RNA-splicing ligase RtcB homolog (RTCB), Gallus gallus [F1NYI3]

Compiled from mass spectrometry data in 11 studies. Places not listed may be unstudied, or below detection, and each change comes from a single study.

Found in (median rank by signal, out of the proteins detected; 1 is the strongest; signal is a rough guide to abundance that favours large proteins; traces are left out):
* bursa of Fabricius (Gallus gallus with Reticuloendotheliosis virus)  #180 of 5600 (1 study)
* DT40 cells  #370 of 5100 (2 studies, 250 to 480)
* midbrain  #400 of 5800 (1 study)
* chondrogenic micromass culture  #520 of 5900 (1 study)
* breast muscle  #490 of 1300 (1 study)
* brain  #1100 of 6300 (1 study)
* embryonic fibroblasts  #740 of 2300 (1 study)
* liver  #890 of 3300 (2 studies, 520 to 1300)
* skeletal muscle  #530 of 1000 (1 study)

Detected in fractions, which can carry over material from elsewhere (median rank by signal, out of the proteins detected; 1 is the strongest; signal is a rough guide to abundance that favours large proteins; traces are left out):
* DT40 cells, chromatin  #480 of 4200 (1 study)

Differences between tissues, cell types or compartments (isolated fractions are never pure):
* migrasomes (collagen) vs cell body, in Gallus gallus embryo cells: 1.5x lower (n=3)
* migrasomes (trypsin) vs cell body, in Gallus gallus embryo cells: 1.5x lower (n=2)